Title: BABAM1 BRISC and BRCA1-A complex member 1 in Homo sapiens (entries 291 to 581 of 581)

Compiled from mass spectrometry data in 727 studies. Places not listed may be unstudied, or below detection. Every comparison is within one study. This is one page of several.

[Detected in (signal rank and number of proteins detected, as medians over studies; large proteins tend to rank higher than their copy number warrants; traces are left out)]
choroid plexus organoids [#3300 of 6300 (1 study)]
glioblastoma cells [#3400 of 6800 (4 studies, 2300 to 4000)]
blood neutrophils [#2800 of 4500 (3 studies, 720 to 2800)]
LS180 cells [#4300 of 11000 (1 study)]
macrophages [#2600 of 3900 (1 study)]
gastric cancer cell lines [#3600 of 7500 (1 study)]
keratinocytes [#2800 of 4600 (2 studies, 2400 to 3200)]
exocrine pancreas [#3400 of 6700 (1 study)]
endothelial cells [#2800 of 4300 (1 study)]
UT-7 cells [#3200 of 5900 (1 study)]
HFFF2 cells (Homo sapiens with Human betaherpesvirus 5) [#3500 of 6800 (1 study)]
HUVEC [#3600 of 7500 (4 studies, 3400 to 3900)]
SK-N-SH cells (Homo sapiens with Severe acute respiratory syndrome coronavirus 2) [#2900 of 4600 (1 study)]
Huh7 cells (Homo sapiens with Severe acute respiratory syndrome coronavirus 2) [#3700 of 7600 (1 study)]
SW1463 cells [#3900 of 8600 (1 study)]
hepatocytes [#2800 of 4500 (1 study)]
KBM-7 cells [#3700 of 7500 (1 study)]
lung [#3100 of 5300 (6 studies, 650 to 4100)]
A375R cells [#3200 of 5600 (1 study)]
MUTZ-3 cells [#2700 of 4200 (1 study)]
SET-2 cells [#3200 of 5900 (1 study)]
Caco-2 cells [#3300 of 6000 (4 studies, 2700 to 3800)]
bronchial epithelial cells (Homo sapiens with Severe acute respiratory syndrome-related coronavirus) [#3100 of 5400 (1 study)]
SK-N-BE(2)-C cells [#2900 of 4700 (1 study)]
iPSC-derived dopaminergic neurons [#4000 of 8800 (1 study)]
CHME3 cells [#2600 of 3800 (1 study)]
CD8+ CAR-T cells [#3400 of 6400 (1 study)]
HCC1937 cells [#2700 of 4100 (1 study)]
HFF-1 cells [#3600 of 7200 (2 studies, 3400 to 3800)]
HEL92.1.7 cells [#3300 of 5800 (1 study)]
low-grade serous ovarian carcinoma cell lines [#3200 of 5500 (1 study)]
double-positive cells [#3300 of 5800 (1 study)]
SKM-1 cells [#3300 of 6000 (1 study)]
pleura [#3200 of 5500 (1 study)]
NCI-H1568 cells [#3600 of 7200 (1 study)]
T47D cells [#3400 of 6400 (2 studies, 3100 to 3700)]
iPSC-derived astrocytes [#3500 of 6800 (4 studies, 2400 to 4400)]
RPE1 cells [#3100 of 5100 (2 studies, 2600 to 3600)]
bone marrow mesenchymal stem cells [#3600 of 7100 (1 study)]
hippocampal graft (Homo sapiens with Mus musculus) [#3800 of 7600 (1 study)]
metastatic pancreatic ductal adenocarcinoma tumor [#3600 of 7000 (1 study)]
nasal epithelium ALI culture [#2800 of 4300 (1 study)]
HFFF-TERT fibroblasts [#3600 of 6900 (2 studies, 3500 to 3700)]
microglia [#3700 of 7200 (1 study)]
HepG2 cells [#3700 of 7400 (14 studies, middle half 3200 to 4200)]
HaCaT cells [#4000 of 8400 (3 studies, 2700 to 4900)]
monocyte-derived macrophages [#3300 of 5800 (5 studies, 2000 to 3800)]
skin [#3200 of 5300 (2 studies, 3000 to 3300)]
OVSAHO cells [#3100 of 5000 (1 study)]
DU145 cells [#3400 of 6200 (2 studies, 2800 to 4100)]
HAP1 cells [#3700 of 7100 (11 studies, middle half 3000 to 4000)]
A549 cells (Homo sapiens with Human adenovirus C serotype 5) [#3300 of 5600 (1 study)]
WM239A cells [#3700 of 7200 (1 study)]
bronchial epithelial cells (Homo sapiens with Severe acute respiratory syndrome coronavirus 2) [#3200 of 5400 (1 study)]
HepAD38 cells [#2900 of 4400 (1 study)]
kidney cortex [#3500 of 6200 (1 study)]
colon goblet cells [#3600 of 6800 (1 study)]
patient-derived tumoroids [#3600 of 6600 (1 study)]
RD cells [#3900 of 7700 (2 studies, 2900 to 4900)]
neurons [#3400 of 5800 (1 study)]
VCaP cells [#3500 of 6300 (2 studies, 3300 to 3700)]
cerebral organoids [#3700 of 6800 (5 studies, 2700 to 4400)]
HUVEC-CS cells [#3400 of 5900 (1 study)]
Caco-2 cells (Homo sapiens with Severe acute respiratory syndrome coronavirus 2) [#3800 of 7400 (1 study)]
A549-ACE2 cells [#3400 of 6000 (2 studies, 3300 to 3600)]
coronary artery endothelial cells [#3100 of 4800 (1 study)]
fibroblasts (Homo sapiens with Murine respirovirus) [#3800 of 7300 (1 study)]
stem cell-derived cerebral organoids [#3300 of 5600 (1 study)]
nasal epithelium ALI culture (Homo sapiens with Severe acute respiratory syndrome coronavirus 2) [#2900 of 4300 (1 study)]
H441 cells [#3900 of 7600 (3 studies, 1800 to 4300)]
ERα-CALUX cells [#3100 of 4700 (1 study)]
HCCLM3 cells [#3400 of 5800 (1 study)]
HEL cells [#3300 of 5500 (1 study)]
BE(2)-C cells [#3900 of 7400 (1 study)]
A549 cells [#3800 of 7200 (19 studies, middle half 2900 to 4200)]
HT-29 cells [#4300 of 9100 (3 studies, 4200 to 4800)]
RS4;11 cells [#3400 of 5800 (1 study)]
right atrium [#3300 of 5200 (2 studies, 3100 to 3500)]
Calu-3 cells [#3900 of 7400 (2 studies, 3400 to 4400)]
iPSC-derived endothelial cells [#3700 of 6700 (1 study)]
LM3 cells [#3300 of 5300 (1 study)]
HFFF-TERT fibroblasts (Homo sapiens with Vaccinia virus) [#3800 of 6900 (2 studies, 3700 to 3900)]
sperm [#3200 of 5000 (3 studies, 2300 to 4000)]
DLD-1 cells [#3400 of 5600 (6 studies, 1600 to 4600)]
AGS cells [#3300 of 5300 (3 studies, 2500 to 3600)]
SD-1 cells [#3500 of 5700 (1 study)]
hESC-derived organoids [#3900 of 7200 (1 study)]
tonsil [#3200 of 5000 (1 study)]
cardiac organoids [#3700 of 6600 (1 study)]
interventricular septum [#3400 of 5400 (1 study)]
colon mucosa [#3100 of 4600 (2 studies, 2800 to 3400)]
A549-ACE2 cells (Homo sapiens with Severe acute respiratory syndrome coronavirus 2) [#3500 of 5700 (3 studies, 3100 to 3700)]
CD4+ CAR-T cells [#3300 of 5100 (1 study)]
MOLT-4 cells [#3400 of 5600 (2 studies, 2800 to 4000)]
LS1034 cells [#4100 of 7900 (1 study)]
peripheral blood leukemia cells [#3500 of 5600 (2 studies, 3300 to 3600)]
A673 cells [#3700 of 6300 (1 study)]
fibroblasts [#3800 of 6800 (3 studies, 3100 to 3900)]
THP-1 macrophages (Homo sapiens with Vaccinia virus) [#3900 of 7200 (1 study)]
kidney [#3100 of 4500 (1 study)]
A549-hACE2 cells (Homo sapiens with Severe acute respiratory syndrome coronavirus 2) [#3800 of 6700 (1 study)]
JeKo-1 cells [#3500 of 5500 (1 study)]
GAMG cells [#3900 of 7000 (2 studies, 3500 to 4300)]
adrenal gland [#3900 of 6900 (2 studies, 3800 to 4000)]
osteoblasts [#3900 of 7100 (1 study)]
head and neck squamous cell carcinoma tumor [#4500 of 9200 (1 study)]
HMC3 cells [#4200 of 8100 (2 studies, 3600 to 4900)]
vertebra [#3500 of 5700 (1 study)]
EA.hy926 cells [#4200 of 7900 (2 studies, 3100 to 5200)]
HPNE cells [#3300 of 4900 (1 study)]
jejunal mucosa [#3800 of 6400 (1 study)]
HCT116 cells [#3900 of 6700 (15 studies, middle half 2900 to 4200)]
left atrium [#3400 of 5300 (1 study)]
A549-hACE2 cells [#3900 of 6700 (1 study)]
cancer cell lines [#3900 of 6900 (2 studies, 3200 to 4700)]
LS174T cells [#3700 of 6000 (1 study)]
TT cells [#4200 of 8100 (1 study)]
pancreas [#3800 of 6300 (2 studies, 3200 to 4300)]
kidney tubulointerstitium [#3900 of 6800 (1 study)]
MCF7 and T47D cells [#4100 of 7400 (1 study)]
1BR3-hTERT cells [#4100 of 7400 (1 study)]
Huh7 cells [#4100 of 7500 (8 studies, middle half 3400 to 4500)]
liver [#3300 of 4900 (7 studies, 2900 to 5300)]
U251 cells [#3500 of 5400 (1 study)]
jejunal enteroids [#3900 of 6700 (1 study)]
A549-ACE2 cells (Homo sapiens with Severe acute respiratory syndrome-related coronavirus) [#3600 of 5700 (1 study)]
DKFZ-BT66 cells [#3600 of 5700 (1 study)]
pancreatic islets [#3700 of 5800 (2 studies, 3100 to 4400)]
colorectal tumor [#4400 of 8000 (2 studies, 4200 to 4600)]
midbrain organoids [#3900 of 6300 (1 study)]
intestinal organoid monolayers (Homo sapiens with microbial community) [#3900 of 6300 (1 study)]
DKFZ-BT40 cells [#3700 of 5600 (1 study)]
NCI-H660 cells [#4800 of 9500 (1 study)]
colon organoids [#4300 of 7500 (1 study)]
mesangial cells [#4100 of 6800 (1 study)]
SK-N-BE(2) cells (Homo sapiens with Human alphaherpesvirus 3) [#3700 of 5600 (1 study)]
jejunal enterocytes [#3900 of 6200 (1 study)]
Huh7 cells (Homo sapiens with SARS coronavirus) [#4000 of 6500 (1 study)]
NCI-H23 cells [#3900 of 6100 (2 studies, 2300 to 5500)]
A549 cells (Homo sapiens with Influenza A virus) [#4700 of 8800 (2 studies, 3800 to 5600)]
liver metastasis [#4200 of 7000 (1 study)]
cervical squamous cell carcinoma cells [#4000 of 6300 (1 study)]
Ishikawa cells [#3700 of 5400 (2 studies, 2700 to 4800)]
trophectoderm-like cells [#4800 of 8600 (1 study)]
fibroblasts (Homo sapiens with Human betaherpesvirus 5) [#4200 of 6900 (1 study)]
A549 cells (Homo sapiens with Simian adenovirus Y25 with Severe acute respiratory syndrome coronavirus 2) [#4100 of 6400 (1 study)]
BT-549 cells [#4300 of 7000 (3 studies, 2000 to 4500)]
OVCAR-8 cells [#4100 of 6300 (2 studies, 3900 to 4300)]
induced neurons [#4500 of 7600 (3 studies, 3700 to 5000)]
skin organoid epidermis [#4400 of 7100 (1 study)]
iPSC-derived myoblasts [#3900 of 5700 (1 study)]
NCI-H292 cells [#4000 of 6000 (1 study)]
MFM223 and MDA-MB-231 cells [#4300 of 6900 (1 study)]
enteroids [#4200 of 6300 (1 study)]
cultured cancer cells [#4800 of 8300 (1 study)]
BT-20 cells [#4800 of 8100 (1 study)]
germinal vesicle oocytes [#4200 of 6000 (1 study)]
MRC-5 cells [#4100 of 5900 (1 study)]
MRC-5 cells (Homo sapiens with Simian adenovirus Y25 with Severe acute respiratory syndrome coronavirus 2) [#4100 of 5900 (1 study)]
OECM-1 cells [#4400 of 6700 (1 study)]
TIG-3 cells [#4600 of 6700 (1 study)]
transplanted colon organoids [#4600 of 6700 (1 study)]
K029A cells [#4500 of 6600 (1 study)]
MEL202 R625G-DEG cells [#5000 of 7900 (1 study)]
COR-L24 cells [#5200 of 8500 (1 study)]
iPSC-derived cardiac cells [#4700 of 6800 (1 study)]
N/TERT-1 keratinocytes [#4800 of 6900 (1 study)]
SK-MEL-147 cells [#5300 of 8000 (1 study)]
KYSE-270 cells [#5800 of 8300 (1 study)]

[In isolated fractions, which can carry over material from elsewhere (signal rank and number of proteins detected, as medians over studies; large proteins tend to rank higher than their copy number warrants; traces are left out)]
fibroblasts, cytosol [#1700 of 6100 (1 study)]
fibroblasts, cytosol (Homo sapiens with Murine respirovirus) [#1700 of 5900 (1 study)]

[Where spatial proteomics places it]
cytosol [U2OS cells, THP-1 cells, iPSC-CMs, CFBE41o- cells, A549 cells]

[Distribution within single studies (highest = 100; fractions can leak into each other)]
haematopoietic and lymphoid cancer cell lines 100, biliary tract cancer cell lines 74, autonomic ganglia cancer cell lines 72, lung cancer cell lines 68, down to upper aerodigestive tract cancer cell lines 46
RKO cells 100, induced pluripotent stem cells 73, HT-29 cells 44
OCI-AML5 cells 100, Mono-Mac-6 cells 95, U-937 cells 94, SIG-M5 cells 90, down to RS4;11 cells 47
A375 cells 100, G-361 cells 47, RPMI-7951 cells 42, SH-4 cells 38, down to SK-MEL-3 cells 30
TT cells 100, COR-L24 cells 66, KYSE-270 cells 35, SU.86.86 cells 24
SK-N-AS cells 100, Jurkat cells 68, HEK293T cells 52, CAL-33 cells 42
SNU-182 cells 100, PH5CH hepatocytes 82, SNU-387 cells 72, Huh7 cells 68, down to HuH-1 cells 43
AsPC-1 cells 100, Panc 10.05 cells 69, SW1990 cells 54, MIA PaCa-2 cells 54, down to HPAC cells 19
SNU-182 cells 100, PH5CH cells 82, PH5CH-LTm cells 75, SNU-387 cells 71, down to HuH-1 cells 43

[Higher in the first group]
human A375 melanoma cells | vemurafenib (24 h) vs untreated | 1.6× (n=3)
human A549 cells | PR8 wild-type influenza A virus infection vs mock | 1.5× (n=6)
human A549 cells | PR8 virus with NS1 F103/M106 infection vs mock | 1.6× (n=6)
human Calu-3 cells | SARS-CoV-2 infection (24 h) vs mock | 1.4× (n=3)
engineered cardiac microtissues from human embryonic stem cell-derived cardiomyocytes and fibroblasts | hESC-macrophage engraftment vs no macrophages, day 3 | 1.8× (n=7)
human HEK293 cells | MRPS27 knockout vs wild type | 1.9× (n=4)
human HEK293 cells | MRPS31 knockout vs wild type | 2.2× (n=4)
human HL-60 clone 15 cells | sodium butyrate (0.5 mM, 5 days) vs undifferentiated | 1.9× (n=4)
human HL-60 clone 15 cells | sodium butyrate plus IL-5 (5 days) vs undifferentiated | 1.7× (n=4)
day-12 induced neurons derived from human H9 embryonic stem cells | FAM134A/B/C, TEX264 and CCPG1 quintuple knockout vs wild type | 1.5× (n=3)
human K029A melanoma cells | chronic BRAF-inhibitor resistant vs parental, both DMSO-treated | 1.9× (n=3)
human imatinib-resistant ImR K562 cells transduced with shRNA | LIN28A shRNA knockdown vs scrambled shRNA | 1.5× (n=3)
monocyte-derived myeloid cells from healthy human blood donors | CAF-induced MDSC vs immature dendritic cells | 1.7× (n=3)
human SH-SY5Y neuroblastoma cells | differentiated vs undifferentiated, wild type | 1.6× (n=3)
human SKBR3 cells | 10-fold excess cysteine vs complete medium (24 h) | 1.6× (n=3)
chromatin fraction of human U2OS cells | H2O2 (60 min) vs untreated | 1.7× (n=4)

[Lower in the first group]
human 22Rv1 prostate cancer cells | PeS-9 (4 µM, 4 h) vs DMSO vehicle | 2.6× (n=3)
human A375 melanoma cells | CR-1-31-B (10 nM, 36 h) vs DMSO | 1.7× (n=4)
primary B cells isolated from human peripheral blood and cultured | EBV infection (2 days) vs uninfected | 1.5× (n=3)
primary B cells isolated from human peripheral blood and cultured | EBV infection (4 days) vs uninfected | 1.5× (n=3)
primary B cells isolated from human peripheral blood and cultured | EBV infection (7 days) vs uninfected | 1.5× (n=3)
primary B cells isolated from human peripheral blood and cultured | EBV infection (14 days) vs uninfected | 1.5× (n=3)
primary B cells isolated from human peripheral blood and cultured | EBV infection (28 days) vs uninfected | 1.6× (n=3)
human bone marrow-derived mesenchymal stromal cells expanded in culture | adipogenic differentiation (14 days) vs undifferentiated | 2.8× (n=5)
patient-derived GNS166 glioma stem cells cultured as adherent neural stem cell cultures | 5 µM FRB44 vs untreated | 1.5× (n=4)
human HFF-1 foreskin fibroblasts | HCMV infection (72 h) vs mock, in wild-type cells | 1.6× (n=4)
H9 human embryonic stem cells differentiating into induced neurons by NGN2 induction | day 1 vs day 0 of neuronal differentiation | 1.4× (n=2)
H9 human embryonic stem cells differentiating into induced neurons by NGN2 induction | day 2 vs day 0 of neuronal differentiation | 1.4× (n=2)
human KOLF2.1J iPSCs differentiated into neurons in culture | day 7 of neuronal differentiation vs undifferentiated iPSCs | 1.7× (n=5)
human Ff-I01 iPSCs differentiated into hepatocyte-like cells in 2D culture | day 4 of differentiation vs day 0 iPSCs | 1.4× (n=2)
human Ff-I01 iPSCs differentiated into hepatocyte-like cells in 2D culture | day 7 of differentiation vs day 0 iPSCs | 1.6× (n=3)
human Ff-I01 iPSCs differentiated into hepatocyte-like cells in 2D culture | day 9 of differentiation vs day 0 iPSCs | 1.6× (n=3)
human Ff-I01 iPSCs differentiated into hepatocyte-like cells in 2D culture | day 11 of differentiation vs day 0 iPSCs | 1.9× (n=3); this study has 3 more such comparisons
cytosolic fraction of human MB135 myoblasts with inducible PABPN1 Ala16 | doxycycline-induced expanded PABPN1 (Ala16) vs vehicle | 1.9× (n=3)
primary human myotubes differentiated in culture from skeletal muscle myoblasts in serum-free medium | IGF1 supplementation vs none, day 3 of differentiation | 2.2× (n=4)
primary human myotubes differentiated in culture from skeletal muscle myoblasts in serum-free medium | IGF1 supplementation vs none, day 5 of differentiation | 1.8× (n=4)
human PaTu-8902 pancreatic cancer cells | 500 nM brequinar (7 days) vs DMSO | 1.6× (n=3)
human PaTu-8902 pancreatic cancer cells | 5 uM brequinar (7 days) vs DMSO | 1.4× (n=3)
full-thickness skin biopsies from leg wounds of healthy older adults | 2 days after wounding vs 1 day after wounding | 1.3× (n=14)
full-thickness skin biopsies from leg wounds of healthy older adults | 7 days after wounding vs 1 day after wounding | 1.6× (n=14)

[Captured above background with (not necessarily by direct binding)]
anti-FLAG pull-downs from human BT-16 atypical teratoid rhabdoid tumor cells | 3xFLAG-AMBRA1 pull-down vs 3xFLAG alone, both with pevonedistat | 2.1× (n=5)
streptavidin pull-downs of biotinylated proteins from human cells with doxycycline-inducible TurboID fusions | RAF1 catalytic domain-TurboID vs GFP-TurboID, both serum starved for 20 h | quantified only in CAT serum starved (n=3)
affinity enrichments from human HEK293 cell extracts | ubiquitin bait vs empty beads | 37× (n=3)
affinity enrichments from human HEK293 cell extracts | pS65-ubiquitin bait vs empty beads | 23× (n=3)
affinity enrichments from human HEK293 cell extracts | non-hydrolyzable pS65-ubiquitin bait vs empty beads | 24× (n=3)
GFP-Trap pull-downs from human HEK293 cells overexpressing EGFP-tagged constructs | EGFP-MAST1 truncation mast27 pull-down vs EGFP alone | quantified only in MAST1 trunc 27 (n=3)
GFP-Trap pull-downs from human HEK293 cells overexpressing EGFP-tagged constructs | EGFP-MAST1 truncation mast116 pull-down vs EGFP alone | quantified only in MAST1 trunc 116 (n=3)
GFP-Trap pull-downs from human HEK293 cells overexpressing EGFP-tagged constructs | EGFP-MAST1 truncation mast168 pull-down vs EGFP alone | quantified only in MAST1 trunc 168 (n=3)
streptavidin pull-downs of biotinylated proteins from human HEK293 DPP9 knockout Flp-In T-REx cells | HA-miniTurboID-DPP9 S730A pull-down vs cells without bait, both with thapsigargin | quantified only in mTB-DPP9 S730A bait (n=2)
streptavidin pull-downs of biotinylated proteins from human HEK293 Flp-In cells expressing TurboID-RNF10 vs streptavidin pull-downs of biotinylated proteins from human HEK293 Flp-In cells expressing TurboID-eGFP | TurboID-RNF10 (24 h) pull-down vs TurboID-eGFP (6 h induction) pull-down | 2.8× (n=3)
anti-FLAG pull-downs from human HEK293T cells | FLAG-GABARAPL1 pull-down vs control | quantified only in GABARAPL1 WT (n=2)
Strep-Tactin pull-downs from human HEK293T cell lysate | ubiquitin pull-down vs empty beads | 170× (n=3)
nuclear anti-Rb immunoprecipitates from human MCF7 cells vs nuclear anti-IgG immunoprecipitates from human MCF7 cells | Rb IP vs IgG IP, in abemaciclib-treated cells | 16× (n=3)
streptavidin pull-downs from human cells with doxycycline-induced NRAS Q61R expression after 14 days of senescence induction | 673A-MA probe pull-down vs DMSO no-probe control | quantified only in 673A-MA probe (n=4)
anti-TY-1 pull-downs from human RPE1 hTERT TP53-/- BRCA1-/- cells with dox-inducible BRCA1 constructs | BRCA1 lacking exon 11 pull-down vs empty vector pull-down | quantified only in BRCA1 delta11 (n=3)
affinity enrichments from human SH-SY5Y cell extracts | ubiquitin bait vs empty beads | quantified only in Ub (n=3)
affinity enrichments from human SH-SY5Y cell extracts | non-hydrolyzable pS65-ubiquitin bait vs empty beads | quantified only in nh-pUb (n=3)

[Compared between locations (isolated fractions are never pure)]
Homo sapiens CD4+ T cells | membrane/organelle fraction vs cytosol, resting cells | 2.5× lower (n=3)
Homo sapiens | cultured fibroblasts vs cultured keratinocytes | 2.2× higher (n=5)
Homo sapiens | embryonic stem cells vs foreskin fibroblasts | quantified only in hESCs (n=3)
Homo sapiens HEK293F cells | nuclear fraction vs cytoplasmic fraction | 1.6× lower (n=4)
Homo sapiens | HepG2 cells vs PH5CH hepatocytes | 1.6× lower (n=3)
Homo sapiens | HT-29 cells vs iPSCs | 1.6× lower (n=3)
extracellular vesicles from conditioned medium of human Jurkat cells | 100,000 g pellet vs 10,000 g pellet | 1.5× lower (n=3)
human neural stem cells | nucleus vs cytosol | 1.9× lower (n=4)
Homo sapiens | RKO cells vs iPSCs | 1.4× higher (n=3)
Homo sapiens | subacromial bursa vs supraspinatus tendon | 1.5× higher (n=7)

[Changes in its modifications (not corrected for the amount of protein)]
K126 ubiquitination (GlyGly on lysine) (Q9NWV8): human TMD8 B-cell lymphoma cells expressing analog-sensitive CSK-T266G | 3-IB-PP1 (5 min) vs DMSO | 1.8× higher (n=3)
S29 phosphorylation (Q9NWV8): human BL-2 Burkitt lymphoma cells | 30 min anti-IgM stimulation vs unstimulated, both with DMSO solvent | 1.4× higher (n=2)
S29 phosphorylation (Q9NWV8): human NCI-H358 lung cancer cells | MRTX1257 (24 h) vs DMSO | 1.4× lower (n=4)
S29 phosphorylation (Q9NWV8): human HCT116 cells | Salmonella infection (30 min) vs uninfected | 1.7× higher (n=3)
S29 phosphorylation (Q9NWV8): human foreskin fibroblast HFF-1 cells | monkeypox virus infection (24 h) vs mock | 1.9× higher (n=5)
S29 phosphorylation (Q9NWV8): human Jurkat T cells | activation for 6 h vs unstimulated | 2× lower (n=3)
S29 phosphorylation (Q9NWV8): human pancreatic ductal adenocarcinoma cells | copanlisib (24 h) vs vehicle control (24 h) | 3.9× lower (n=3)
S29 phosphorylation (Q9NWV8): human pancreatic ductal adenocarcinoma cells | copanlisib plus subasumstat (24 h) vs vehicle control (24 h) | 4.3× lower (n=3)
S29 phosphorylation (Q9NWV8): human RPE-1 retinal pigment epithelial cells | DYRK1A(WT)-SFB overexpression vs parental | 1.6× higher (n=4)
S29 phosphorylation (Q9NWV8): human RPE-1 retinal pigment epithelial cells | kinase-dead DYRK1A(K188R)-SFB vs wild-type DYRK1A-SFB overexpression | 1.6× lower (n=4)
S29 phosphorylation (Q9NWV8): human skin-derived mast cells cultured from skin | SCF (8 min) vs untreated | 3.1× higher (n=3)
S29 phosphorylation (Q9NWV8): human skin-derived mast cells cultured from skin | SCF (30 min) vs untreated | 5.3× higher (n=3)
S29 phosphorylation (Q9NWV8): human skin-derived mast cells cultured from foreskin tissue | SCF (8 min) vs untreated | 3.1× higher (n=3)
S29 phosphorylation (Q9NWV8): human skin-derived mast cells cultured from foreskin tissue | SCF (30 min) vs untreated | 5.3× higher (n=3)
S29 phosphorylation (Q9NWV8): human pluripotent stem cells differentiating into cerebral organoids | 1 day vs 0 min of differentiation | 1.3× higher (n=4)
S29 phosphorylation (Q9NWV8): human pluripotent stem cells differentiating into cerebral organoids | 4 days vs 0 min of differentiation | 2.1× higher (n=4)
S29 phosphorylation (Q9NWV8): human pluripotent stem cells differentiating into cerebral organoids | 8 days vs 0 min of differentiation | 2.7× higher (n=4)
S29 phosphorylation (Q9NWV8): human SW-480 colorectal adenocarcinoma cells | LB-100 (4 µM, 12 h) vs untreated | 2.3× higher (n=4)
S44 phosphorylation (Q9NWV8): human BL-2 Burkitt lymphoma cells | 30 min anti-IgM stimulation vs unstimulated, both with DMSO solvent | 2.4× higher (n=2)
S44 phosphorylation (Q9NWV8): washed blood platelets from healthy adult volunteers | CRP-XL (10 µg/ml, 5 min) vs resting | 2× lower (n=5)
S44 phosphorylation (Q9NWV8): human retinal pigment epithelial cells | okadaic acid vs untreated | 1.9× higher (n=3)
S44 phosphorylation (Q9NWV8): human skin-derived mast cells cultured from skin | SCF (8 min) vs untreated | 2.1× lower (n=3)
S44 phosphorylation (Q9NWV8): human skin-derived mast cells cultured from foreskin tissue | SCF (8 min) vs untreated | 2.1× lower (n=3)
S47 phosphorylation (Q9NWV8): human 59M ovarian cancer cells | CT45 siRNA vs control siRNA, carboplatin | quantified only in siCtrl carboplatin (n=4)
S49 phosphorylation (Q9NWV8): human MIA PaCa-2 pancreatic cancer cells | MRTX1257 (24 h) vs DMSO | 1.4× higher (n=4)
S49 phosphorylation (Q9NWV8): differentiated human SGBS adipocytes at day 12 | 2 µM rosiglitazone vs solvent control | quantified only in rosiglitazone (n=4)
S62 phosphorylation (Q9NWV8): human MIA PaCa-2 pancreatic cancer cells | MRTX1257 (24 h) vs DMSO | 1.5× higher (n=4)
S66 phosphorylation (Q9NWV8): washed blood platelets from healthy adult volunteers | CRP-XL (10 µg/ml, 5 min) vs resting | 1.4× higher (n=5)
S66 phosphorylation (Q9NWV8): FACS-sorted erythroid cells from in vitro differentiation of human CD34+ hematopoietic stem and progenitor cells | orthochromatic stage vs polychromatophilic stage | 3.6× lower (n=4)
S66 phosphorylation (Q9NWV8): human HaCaT cells | 10% serum (10 min) vs untreated | 8× higher (n=4)
S66 phosphorylation (Q9NWV8): human retinal pigment epithelial cells | USP7 inhibitor (2 h) vs untreated | 2.7× lower (n=3)
S66 phosphorylation (Q9NWV8): human retinal pigment epithelial cells | USP7 inhibitor (4 h) vs untreated | 3× lower (n=2)
S66 phosphorylation (Q9NWV8): human retinal pigment epithelial cells | okadaic acid vs untreated | 2× lower (n=3)
S7 phosphorylation (Q9NWV8): human foreskin fibroblast HFF-1 cells | monkeypox virus infection (24 h) vs mock | 2.1× higher (n=5)
S8 phosphorylation (Q9NWV8): left ventricle myocardium of adult humans | advanced heart failure vs non-failing control | 1.8× higher (n=8)
S8 phosphorylation (Q9NWV8): human Jurkat T cells | activation for 15 min vs unstimulated | 2.8× higher (n=3)
S8 phosphorylation (Q9NWV8): human Jurkat T cells | activation for 6 h vs unstimulated | 6.1× higher (n=3)
S8 phosphorylation (Q9NWV8): human Jurkat T cells | activation for 18 h vs unstimulated | 3.7× higher (n=3)
S8 phosphorylation (Q9NWV8): human pancreatic ductal adenocarcinoma cells | copanlisib plus subasumstat (24 h) vs vehicle control (24 h) | 1.8× higher (n=3)
S8 phosphorylation (Q9NWV8): human pluripotent stem cells differentiating into cerebral organoids | 8 days vs 0 min of differentiation | 1.3× higher (n=4)
T10 phosphorylation (Q9NWV8): human foreskin fibroblast HFF-1 cells | monkeypox virus infection (24 h) vs mock | 2.2× higher (n=5)
T27 phosphorylation (Q9NWV8): human pluripotent stem cells differentiating into cerebral organoids | 4 days vs 0 min of differentiation | 1.7× higher (n=4)
T27 phosphorylation (Q9NWV8): human pluripotent stem cells differentiating into cerebral organoids | 8 days vs 0 min of differentiation | 1.8× higher (n=4)